# Protein abundance in budding yeast (Saccharomyces cerevisiae) grown in a soft, low-confinement 3D matrix (1 to 502 of 2513)

Baker's yeast cells were grown embedded in a transparent, mechanically tunable 3D viscoelastic growth matrix set to a soft, low-confinement regime. Whole cells were lysed by bead beating in SDS, and their proteins were digested with trypsin and measured by label-free mass spectrometry. This soft-matrix condition is the reference against which cells under high physical confinement, which bud more slowly, were compared.

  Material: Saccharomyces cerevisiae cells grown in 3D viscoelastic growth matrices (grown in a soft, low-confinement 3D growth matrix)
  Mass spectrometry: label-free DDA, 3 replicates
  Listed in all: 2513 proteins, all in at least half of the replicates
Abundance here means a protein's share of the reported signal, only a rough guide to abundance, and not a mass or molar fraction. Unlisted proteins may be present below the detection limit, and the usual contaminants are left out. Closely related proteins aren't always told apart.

| Rank | Symbol | Share (%) |
| --- | --- | --- |
| 1 | K7_TDH3 | 4.6 |
| 2 | ENO2 | 3.5 |
| 3 | K7_SSA1 | 3 |
| 4 | PGK1 | 3 |
| 5 | ADH1 | 2.7 |
| 6 | SCRG_02562 | 2.6 |
| 7 | CDC19 | 2.1 |
| 8 | CENPK1137D_891 | 1.9 |
| 9 | TDH1 | 1.8 |
| 10 | VIN7_3828 | 1.3 |
| 11 | HSP104 | 1 |
| 12 | FBA1 | 0.98 |
| 13 | EFT1 | 0.89 |
| 14 | SCRG_02775 | 0.87 |
| 15 | K7_SSB2 | 0.86 |
| 16 | RNR4 | 0.77 |
| 17 | VIN7_0778 | 0.61 |
| 18 | ACC1 | 0.54 |
| 19 | K7_FAS1 | 0.53 |
| 20 | VMA1 | 0.52 |
| 21 | K7_ASC1 | 0.51 |
| 22 | YEF3 | 0.51 |
| 23 | SCRG_04298 | 0.48 |
| 24 | SCRG_01462 | 0.46 |
| 25 | VIN7_3117 | 0.46 |
| 26 | CPA2 | 0.45 |
| 27 | AWRI1631_60190 | 0.44 |
| 28 | RPL7A | 0.44 |
| 29 | EC1118_1P2_4797g | 0.44 |
| 30 | VIN7_2773 | 0.44 |
| 31 | AWRI1631_151010 | 0.44 |
| 32 | gag-pol | 0.43 |
| 33 | K7_FAS2 | 0.42 |
| 34 | RNR2 | 0.41 |
| 35 | HIS4 | 0.41 |
| 36 | WTM1 | 0.4 |
| 37 | EC1118_1P2_1926g | 0.39 |
| 38 | SCRG_04437 | 0.36 |
| 39 | RPS18B | 0.34 |
| 40 | K7_RPS7A | 0.34 |
| 41 | HSP26 | 0.34 |
| 42 | CENPK1137D_749 | 0.34 |
| 43 | VIN7_2564 | 0.33 |
| 44 | CENPK1137D_174 | 0.33 |
| 45 | MET17 | 0.33 |
| 46 | SSC1 | 0.32 |
| 47 | CENPK1137D_2623 | 0.32 |
| 48 | SNZ1 | 0.31 |
| 49 | SCRG_00626 | 0.31 |
| 50 | OYE2 | 0.31 |
| 51 | AWRI1631_44750 | 0.3 |
| 52 | SCRG_01286 | 0.3 |
| 53 | RPL4A | 0.3 |
| 54 | SCRG_00770 | 0.3 |
| 55 | LEU4 | 0.29 |
| 56 | AWRI1631_123010 | 0.28 |
| 57 | VIN7_3225 | 0.28 |
| 58 | PFK1 | 0.28 |
| 59 | E9P981 | 0.28 |
| 60 | K7_RPS6A | 0.27 |
| 61 | GLT1 | 0.27 |
| 62 | SCRG_00451 | 0.27 |
| 63 | VIN7_3057 | 0.27 |
| 64 | ATP2 | 0.27 |
| 65 | PET9 | 0.27 |
| 66 | CENPK1137D_3863 | 0.26 |
| 67 | SCRG_02841 | 0.26 |
| 68 | K7_TKL1 | 0.26 |
| 69 | K7_YDR428C | 0.26 |
| 70 | GUS1 | 0.26 |
| 71 | ARG4 | 0.26 |
| 72 | VIN7_1367 | 0.25 |
| 73 | CENPK1137D_3003 | 0.25 |
| 74 | ARO1 | 0.25 |
| 75 | RPS20 | 0.25 |
| 76 | RPL31A | 0.24 |
| 77 | SCRG_05368 | 0.24 |
| 78 | CENPK1137D_3329 | 0.24 |
| 79 | VIN7_4838 | 0.24 |
| 80 | RPL20A | 0.24 |
| 81 | CENPK1137D_3261 | 0.23 |
| 82 | CENPK1137D_3503 | 0.23 |
| 83 | K7_RPL16B | 0.23 |
| 84 | CENPK1137D_1004 | 0.23 |
| 85 | VIN7_8696 | 0.23 |
| 86 | RPS17B | 0.22 |
| 87 | K7_ILV3 | 0.22 |
| 88 | CPR1 | 0.22 |
| 89 | RPS24A | 0.22 |
| 90 | CENPK1137D_1679 | 0.22 |
| 91 | CENPK1137D_3698 | 0.22 |
| 92 | SCRG_02099 | 0.22 |
| 93 | AWRI1631_162170 | 0.21 |
| 94 | ILS1 | 0.21 |
| 95 | APE2 | 0.21 |
| 96 | YDR341C | 0.21 |
| 97 | CENPK1137D_424 | 0.21 |
| 98 | VIN7_4408 | 0.21 |
| 99 | SCRG_00040 | 0.2 |
| 100 | RPL37A | 0.2 |
| 101 | SCRG_02952 | 0.2 |
| 102 | VIN7_4334 | 0.2 |
| 103 | RPL25 | 0.2 |
| 104 | K7_SSA2 | 0.2 |
| 105 | EC1118_1L10_1013g | 0.2 |
| 106 | K7_PYC2 | 0.19 |
| 107 | SAH1 | 0.19 |
| 108 | K7_HOM6 | 0.19 |
| 109 | RPL11B | 0.19 |
| 110 | EC1118_1K5_1607g | 0.19 |
| 111 | CENPK1137D_4577 | 0.19 |
| 112 | SCRG_01742 | 0.19 |
| 113 | TRP5 | 0.19 |
| 114 | SHM1 | 0.18 |
| 115 | RPL24B | 0.18 |
| 116 | K7_YBR025C | 0.18 |
| 117 | ACO1 | 0.18 |
| 118 | VIN7_1678 | 0.18 |
| 119 | K7_RPS8A | 0.18 |
| 120 | K7_THR4 | 0.18 |
| 121 | RPL5 | 0.18 |
| 122 | EC1118_1K5_1904g | 0.18 |
| 123 | APE1 | 0.18 |
| 124 | CENPK1137D_3856 | 0.18 |
| 125 | AWRI1631_161070 | 0.18 |
| 126 | CENPK1137D_3477 | 0.17 |
| 127 | CENPK1137D_541 | 0.17 |
| 128 | K7_RPS14B | 0.17 |
| 129 | K7_RPS27B | 0.17 |
| 130 | CENPK1137D_5006 | 0.17 |
| 131 | VIN7_1245 | 0.17 |
| 132 | PEP4 | 0.17 |
| 133 | CYS3 | 0.17 |
| 134 | SCRG_04610 | 0.16 |
| 135 | CENPK1137D_3622 | 0.16 |
| 136 | CENPK1137D_1884 | 0.16 |
| 137 | AWRI1631_132110 | 0.16 |
| 138 | CENPK1137D_1222 | 0.16 |
| 139 | VIN7_2108 | 0.16 |
| 140 | CENPK1137D_5191 | 0.16 |
| 141 | ADE3 | 0.16 |
| 142 | KAR2 | 0.16 |
| 143 | CENPK1137D_4436 | 0.16 |
| 144 | K7_DLD3 | 0.15 |
| 145 | PDI1 | 0.15 |
| 146 | RPL28 | 0.15 |
| 147 | K7_CDC12 | 0.15 |
| 148 | VIN7_3403 | 0.15 |
| 149 | ALD6 | 0.15 |
| 150 | IDP1 | 0.15 |
| 151 | CENPK1137D_3061 | 0.14 |
| 152 | EC1118_1N18_0386g | 0.14 |
| 153 | CENPK1137D_4806 | 0.14 |
| 154 | IMD | 0.14 |
| 155 | EC1118_1I12_1068g | 0.14 |
| 156 | CENPK1137D_5413 | 0.14 |
| 157 | HXK2 | 0.14 |
| 158 | LYS2 | 0.14 |
| 159 | AWRI1631_132500 | 0.14 |
| 160 | VIN7_6601 | 0.14 |
| 161 | ARG7 | 0.13 |
| 162 | CENPK1137D_1225 | 0.13 |
| 163 | CENPK1137D_536 | 0.13 |
| 164 | UGP1 | 0.13 |
| 165 | SCRG_03045 | 0.13 |
| 166 | K7_GRS1 | 0.13 |
| 167 | CENPK1137D_3483 | 0.13 |
| 168 | DED1 | 0.13 |
| 169 | K7_SUB2 | 0.13 |
| 170 | RPL21A | 0.13 |
| 171 | RPG1 | 0.13 |
| 172 | HSP82 | 0.13 |
| 173 | LYS1 | 0.13 |
| 174 | RPS23A | 0.12 |
| 175 | ADK1 | 0.12 |
| 176 | EC1118_1P2_4984g | 0.12 |
| 177 | EFB1 | 0.12 |
| 178 | AWRI1631_71200 | 0.12 |
| 179 | SCRG_02463 | 0.12 |
| 180 | SCRG_02722 | 0.12 |
| 181 | FES1 | 0.12 |
| 182 | K7_DUG1 | 0.12 |
| 183 | OLE1 | 0.12 |
| 184 | EC1118_1H21_0837g | 0.12 |
| 185 | K7_STI1 | 0.12 |
| 186 | EC1118_1M3_0067g | 0.11 |
| 187 | TPS1 | 0.11 |
| 188 | CENPK1137D_3858 | 0.11 |
| 189 | ALD5 | 0.11 |
| 190 | EC1118_1M3_0749g | 0.11 |
| 191 | VIN7_4700 | 0.11 |
| 192 | K7_HOM3 | 0.11 |
| 193 | K7_YCL042W | 0.11 |
| 194 | SHM2 | 0.11 |
| 195 | YGP1 | 0.11 |
| 196 | RPS26A | 0.11 |
| 197 | CENPK1137D_3846 | 0.11 |
| 198 | VIN7_1876 | 0.1 |
| 199 | GLN1 | 0.1 |
| 200 | UBA1 | 0.1 |
| 201 | K7_LSP1 | 0.1 |
| 202 | CENPK1137D_1466 | 0.1 |
| 203 | CENPK1137D_923 | 0.1 |
| 204 | MDH1 | 0.1 |
| 205 | AWRI1631_153510 | 0.098 |
| 206 | CENPK1137D_2799 | 0.097 |
| 207 | MDN1 | 0.096 |
| 208 | EC1118_1D0_4962g | 0.095 |
| 209 | VMA4 | 0.095 |
| 210 | CENPK1137D_235 | 0.095 |
| 211 | EC1118_1D0_6337g | 0.095 |
| 212 | SCRG_01994 | 0.093 |
| 213 | CENPK1137D_559 | 0.093 |
| 214 | CENPK1137D_379 | 0.092 |
| 215 | YHB1 | 0.091 |
| 216 | EC1118_1B15_0749g | 0.09 |
| 217 | VIN7_4587 | 0.09 |
| 218 | SCRG_01193 | 0.09 |
| 219 | CENPK1137D_697 | 0.088 |
| 220 | K7_GDH1 | 0.087 |
| 221 | ARA1 | 0.086 |
| 222 | EC1118_1L7_0397g | 0.085 |
| 223 | EC1118_1M3_2465g | 0.085 |
| 224 | SCRG_04652 | 0.085 |
| 225 | EC1118_1L10_0133g | 0.085 |
| 226 | APE3 | 0.085 |
| 227 | VIN7_0222 | 0.085 |
| 228 | CENPK1137D_3502 | 0.084 |
| 229 | CENPK1137D_808 | 0.084 |
| 230 | SGT2 | 0.084 |
| 231 | SCRG_05015 | 0.084 |
| 232 | SCRG_05230 | 0.083 |
| 233 | VIN7_2372 | 0.083 |
| 234 | TCP1 | 0.082 |
| 235 | EC1118_1N9_2696g | 0.081 |
| 236 | EC1118_1L10_1167g | 0.081 |
| 237 | CENPK1137D_3701 | 0.081 |
| 238 | K7_ACO2 | 0.08 |
| 239 | SCRG_00894 | 0.08 |
| 240 | CENPK1137D_2409 | 0.08 |
| 241 | AWRI1631_153600 | 0.079 |
| 242 | VIN7_7797 | 0.079 |
| 243 | EC1118_1O4_6227g | 0.079 |
| 244 | CENPK1137D_5345 | 0.079 |
| 245 | RTN1 | 0.079 |
| 246 | CENPK1137D_1339 | 0.078 |
| 247 | CENPK1137D_2729 | 0.078 |
| 248 | ILV1 | 0.078 |
| 249 | HIS1 | 0.076 |
| 250 | EC1118_1N9_2971g | 0.076 |
| 251 | ERG6 | 0.075 |
| 252 | CENPK1137D_3364 | 0.075 |
| 253 | GCY1 | 0.074 |
| 254 | MES1 | 0.074 |
| 255 | CENPK1137D_554 | 0.074 |
| 256 | AHP1 | 0.073 |
| 257 | CENPK1137D_4400 | 0.073 |
| 258 | CENPK1137D_2647 | 0.072 |
| 259 | CENPK1137D_62 | 0.072 |
| 260 | SCRG_02526 | 0.071 |
| 261 | CLU1 | 0.071 |
| 262 | K7_HSP12 | 0.07 |
| 263 | act1 | 0.07 |
| 264 | K7_HTA2 | 0.07 |
| 265 | CENPK1137D_938 | 0.07 |
| 266 | ECM17 | 0.07 |
| 267 | VIN7_0727 | 0.07 |
| 268 | RPS1A | 0.069 |
| 269 | AWRI1631_21240 | 0.069 |
| 270 | EC1118_1D0_8306g | 0.069 |
| 271 | EC1118_1D0_3180g | 0.068 |
| 272 | K7_TYS1 | 0.068 |
| 273 | SCRG_00237 | 0.068 |
| 274 | CENPK1137D_3257 | 0.068 |
| 275 | SCRG_04817 | 0.068 |
| 276 | K7_RPL30 | 0.067 |
| 277 | CENPK1137D_5444 | 0.067 |
| 278 | ARF2 | 0.066 |
| 279 | CENPK1137D_1769 | 0.066 |
| 280 | CENPK1137D_5433 | 0.066 |
| 281 | HIS5 | 0.066 |
| 282 | LEU1 | 0.066 |
| 283 | CENPK1137D_598 | 0.066 |
| 284 | VIN7_3732 | 0.066 |
| 285 | K7_MMF1 | 0.065 |
| 286 | CENPK1137D_3522 | 0.065 |
| 287 | CENPK1137D_3995 | 0.065 |
| 288 | LEU2 | 0.065 |
| 289 | TIF6 | 0.064 |
| 290 | CENPK1137D_4865 | 0.063 |
| 291 | SCRG_02124 | 0.063 |
| 292 | CENPK1137D_2334 | 0.063 |
| 293 | CENPK1137D_2838 | 0.062 |
| 294 | RPL33A | 0.062 |
| 295 | CENPK1137D_3413 | 0.062 |
| 296 | TIM44 | 0.061 |
| 297 | CENPK1137D_4598 | 0.061 |
| 298 | K7_SER1 | 0.061 |
| 299 | ABC1 | 0.061 |
| 300 | MIR1 | 0.061 |
| 301 | CENPK1137D_2600 | 0.06 |
| 302 | K7_CKA2 | 0.059 |
| 303 | SCRG_05251 | 0.059 |
| 304 | RPT4 | 0.058 |
| 305 | CENPK1137D_2341 | 0.058 |
| 306 | K7_NOP58 | 0.058 |
| 307 | VIN7_5057 | 0.058 |
| 308 | SIS1 | 0.058 |
| 309 | CENPK1137D_3894 | 0.058 |
| 310 | AIM17 | 0.058 |
| 311 | RPS28B | 0.057 |
| 312 | C1Q_01051 | 0.057 |
| 313 | KGD1 | 0.057 |
| 314 | PST2 | 0.057 |
| 315 | ARC1 | 0.056 |
| 316 | K7_YRA1 | 0.055 |
| 317 | ATP5 | 0.055 |
| 318 | CENPK1137D_473 | 0.055 |
| 319 | SCRG_05510 | 0.054 |
| 320 | CENPK1137D_287 | 0.054 |
| 321 | HRI1 | 0.054 |
| 322 | VIN7_5489 | 0.054 |
| 323 | K7_DCS1 | 0.053 |
| 324 | YDJ1 | 0.053 |
| 325 | BNA1 | 0.053 |
| 326 | CENPK1137D_446 | 0.053 |
| 327 | CPR6 | 0.052 |
| 328 | TIF4631 | 0.052 |
| 329 | PDB1 | 0.052 |
| 330 | VIN7_1063 | 0.052 |
| 331 | CENPK1137D_2104 | 0.052 |
| 332 | EC1118_1D0_1750g | 0.051 |
| 333 | K7_IDH2 | 0.05 |
| 334 | CCP1 | 0.05 |
| 335 | NSR1 | 0.05 |
| 336 | DDR48 | 0.05 |
| 337 | MAE1 | 0.049 |
| 338 | CENPK1137D_4387 | 0.049 |
| 339 | PNC1 | 0.049 |
| 340 | PUF3 | 0.049 |
| 341 | EC1118_1B15_2201g | 0.049 |
| 342 | CENPK1137D_925 | 0.049 |
| 343 | K7_MAS1 | 0.049 |
| 344 | SCRG_03878 | 0.049 |
| 345 | VPS1 | 0.049 |
| 346 | FPR1 | 0.049 |
| 347 | CDC33 | 0.048 |
| 348 | CENPK1137D_3253 | 0.048 |
| 349 | CENPK1137D_1899 | 0.048 |
| 350 | EC1118_1J19_0529g | 0.048 |
| 351 | SCY_4268 | 0.047 |
| 352 | VIN7_2185 | 0.047 |
| 353 | VIN7_3046 | 0.047 |
| 354 | IDH1 | 0.047 |
| 355 | SCRG_04456 | 0.047 |
| 356 | VPH1 | 0.046 |
| 357 | VIN7_2664 | 0.046 |
| 358 | EC1118_1O4_2663g | 0.046 |
| 359 | SCRG_00953 | 0.046 |
| 360 | EC1118_1H13_0210g | 0.045 |
| 361 | RLI1 | 0.045 |
| 362 | UGA1 | 0.045 |
| 363 | SMD2 | 0.045 |
| 364 | EC1118_1J11_2663g | 0.045 |
| 365 | NIP1 | 0.045 |
| 366 | PIM1 | 0.045 |
| 367 | SCRG_05502 | 0.044 |
| 368 | SCRG_05602 | 0.044 |
| 369 | VIN7_0061 | 0.044 |
| 370 | EC1118_1O4_2124g | 0.044 |
| 371 | AWRI1631_42320 | 0.044 |
| 372 | CENPK1137D_1876 | 0.044 |
| 373 | CCT2 | 0.043 |
| 374 | CENPK1137D_4488 | 0.043 |
| 375 | K7_SOD2 | 0.043 |
| 376 | EC1118_1O4_2443g | 0.043 |
| 377 | VIN7_1311 | 0.043 |
| 378 | VIN7_2123 | 0.043 |
| 379 | EC1118_1P2_2245g | 0.043 |
| 380 | VIN7_5063 | 0.042 |
| 381 | RPS29A | 0.042 |
| 382 | PRT1 | 0.042 |
| 383 | SCRG_05670 | 0.042 |
| 384 | ACH1 | 0.042 |
| 385 | SCRG_02638 | 0.041 |
| 386 | CENPK1137D_914 | 0.041 |
| 387 | BRE1 | 0.041 |
| 388 | TPS3 | 0.041 |
| 389 | CENPK1137D_3954 | 0.041 |
| 390 | YNL247W | 0.041 |
| 391 | CENPK1137D_3436 | 0.041 |
| 392 | K7_GCV1 | 0.04 |
| 393 | K7_BOI1 | 0.04 |
| 394 | PAN1 | 0.04 |
| 395 | RPL8A | 0.04 |
| 396 | CENPK1137D_3679 | 0.04 |
| 397 | SDH2 | 0.04 |
| 398 | MRP8 | 0.04 |
| 399 | EC1118_1L7_1497g | 0.039 |
| 400 | CENPK1137D_2203 | 0.039 |
| 401 | CENPK1137D_4211 | 0.039 |
| 402 | SRV2 | 0.039 |
| 403 | VIN7_5180 | 0.038 |
| 404 | CENPK1137D_269 | 0.038 |
| 405 | EC1118_1G1_5644g | 0.038 |
| 406 | CENPK1137D_1898 | 0.038 |
| 407 | MCR1 | 0.038 |
| 408 | I6Y6X1 | 0.038 |
| 409 | CENPK1137D_4097 | 0.038 |
| 410 | PRX1 | 0.038 |
| 411 | VIN7_1260 | 0.038 |
| 412 | VIN7_1695 | 0.038 |
| 413 | CENPK1137D_4987 | 0.038 |
| 414 | EMI2 | 0.038 |
| 415 | K7_SEC21 | 0.037 |
| 416 | VIN7_4132 | 0.037 |
| 417 | CENPK1137D_3289 | 0.037 |
| 418 | PMT1 | 0.037 |
| 419 | SCRG_02352 | 0.037 |
| 420 | RPN1 | 0.037 |
| 421 | VIN7_8989 | 0.037 |
| 422 | EC1118_1D0_7338g | 0.036 |
| 423 | AWRI1631_72040 | 0.036 |
| 424 | NPL3 | 0.036 |
| 425 | BCY1 | 0.036 |
| 426 | SCRG_02936 | 0.036 |
| 427 | IPI3 | 0.036 |
| 428 | AMS1 | 0.036 |
| 429 | SEC23 | 0.036 |
| 430 | EC1118_1I12_0430g | 0.036 |
| 431 | KAP104 | 0.036 |
| 432 | CENPK1137D_5150 | 0.036 |
| 433 | CENPK1137D_557 | 0.035 |
| 434 | K7_ERG1 | 0.035 |
| 435 | VIN7_0512 | 0.035 |
| 436 | CENPK1137D_363 | 0.035 |
| 437 | URE2 | 0.035 |
| 438 | AWRI1631_133340 | 0.035 |
| 439 | AWRI1631_22260 | 0.035 |
| 440 | SCL1 | 0.035 |
| 441 | SEC26 | 0.035 |
| 442 | BNA3 | 0.034 |
| 443 | CCT4 | 0.034 |
| 444 | K7_RPL17B | 0.034 |
| 445 | AWRI1631_130570 | 0.034 |
| 446 | EC1118_1D0_2036g | 0.034 |
| 447 | HCR1 | 0.034 |
| 448 | CENPK1137D_990 | 0.034 |
| 449 | YHI9 | 0.034 |
| 450 | CENPK1137D_3362 | 0.033 |
| 451 | VIN7_3626 | 0.033 |
| 452 | YOP1 | 0.033 |
| 453 | VIN7_3027 | 0.033 |
| 454 | VIN7_4632 | 0.033 |
| 455 | VIN7_0764 | 0.033 |
| 456 | EC1118_1C17_1431g | 0.033 |
| 457 | GUK1 | 0.033 |
| 458 | CENPK1137D_408 | 0.033 |
| 459 | SAR1 | 0.033 |
| 460 | CENPK1137D_2194 | 0.033 |
| 461 | RPT1 | 0.032 |
| 462 | GLC7 | 0.032 |
| 463 | URA6 | 0.032 |
| 464 | SCRG_05410 | 0.032 |
| 465 | COX15 | 0.032 |
| 466 | ECM33 | 0.032 |
| 467 | SCRG_00177 | 0.032 |
| 468 | VIN7_2656 | 0.032 |
| 469 | RIB3 | 0.032 |
| 470 | SCY_5323 | 0.032 |
| 471 | K7_CCT3 | 0.032 |
| 472 | EC1118_1C17_0749g | 0.031 |
| 473 | RPN5 | 0.031 |
| 474 | K7_RPS30B | 0.031 |
| 475 | EC1118_1N9_0562g | 0.031 |
| 476 | SCRG_01380 | 0.031 |
| 477 | CENPK1137D_412 | 0.031 |
| 478 | K7_ERG26 | 0.031 |
| 479 | CENPK1137D_1634 | 0.031 |
| 480 | CENPK1137D_5399 | 0.03 |
| 481 | CENPK1137D_2661 | 0.03 |
| 482 | TUP1 | 0.03 |
| 483 | SCRG_05509 | 0.03 |
| 484 | SCRG_05298 | 0.03 |
| 485 | K7_GLR1 | 0.03 |
| 486 | CENPK1137D_2722 | 0.03 |
| 487 | RPA190 | 0.03 |
| 488 | VIN7_3790 | 0.03 |
| 489 | MKT1 | 0.03 |
| 490 | RPC40 | 0.03 |
| 491 | EGD1 | 0.029 |
| 492 | AWRI1631_52040 | 0.029 |
| 493 | SCRG_04367 | 0.029 |
| 494 | CENPK1137D_4015 | 0.029 |
| 495 | NOP7 | 0.029 |
| 496 | SCRG_00086 | 0.029 |
| 497 | LIA1 | 0.029 |
| 498 | IDI1 | 0.029 |
| 499 | RNA1 | 0.029 |
| 500 | FUM1 | 0.029 |
| 501 | CENPK1137D_1480 | 0.028 |
| 502 | ADE12 | 0.028 |

Glycolytic and fermentative enzymes dominate the top of the list, including glyceraldehyde-3-phosphate dehydrogenase, enolase, phosphoglycerate kinase, pyruvate kinase and alcohol dehydrogenase, as expected for fermenting yeast, together with elongation factors and the Hsp70 and Hsp90 chaperones. Amino acid biosynthesis enzymes (arginine, histidine, methionine and lysine pathways) and the stress chaperones Hsp104 and Hsp26 also rank high. Values are each protein's percentage share of the total measured protein intensity, not absolute amounts. Many proteins carry identifiers from different sequenced yeast strains because the search used a broad database, so gene labels may look unfamiliar even for standard yeast proteins.